# At3g55240, Uncharacterized protein At3g55240, Arabidopsis thaliana

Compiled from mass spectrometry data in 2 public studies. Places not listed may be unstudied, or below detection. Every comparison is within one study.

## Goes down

nitrogen starvation vs control with nitrogen — Arabidopsis thaliana Col-0 plants — 2× (n=4)
nitrogen starvation vs control with nitrogen, in atg5 knockout — Arabidopsis thaliana plants — 16× (n=4)
nitrogen starvation vs control with nitrogen, in atg7 knockout — Arabidopsis thaliana plants — 4× (n=4)
nitrogen starvation vs control with nitrogen, in atg8 nine-gene mutant — Arabidopsis thaliana plants — 10× (n=4)

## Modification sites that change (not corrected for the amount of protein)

K84 ubiquitination (K-ε-GG) (AT3G55240): dexamethasone (10 µM, 6 h, VND7 induction) vs mock, in VND7-VP16-GR line — 10-day-old Arabidopsis thaliana seedlings — 1.6× lower (n=4)